# SPBC29B5.04c – Uncharacterized protein C29B5.04c, Schizosaccharomyces pombe

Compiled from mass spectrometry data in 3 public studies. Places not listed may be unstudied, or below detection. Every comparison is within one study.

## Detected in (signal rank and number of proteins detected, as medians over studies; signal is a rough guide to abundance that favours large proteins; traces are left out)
cultured cells	no. 2400 of 3600 (1 study)

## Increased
phosphate-free medium for 4 h vs before starvation, in Schizosaccharomyces pombe whole-cell lysates: 1.4×
phosphate-free medium for 8 h vs before starvation, in Schizosaccharomyces pombe whole-cell lysates: 1.6×
phosphate-free medium for 12 h vs before starvation, in Schizosaccharomyces pombe whole-cell lysates: 1.7×
phosphate-free medium for 24 h vs before starvation, in Schizosaccharomyces pombe whole-cell lysates: 1.9×
phosphate starvation for 12 h vs phosphate-replete medium, in culture medium of Schizosaccharomyces pombe cells grown in defined synthetic medium for 12 h: 2× (n=3)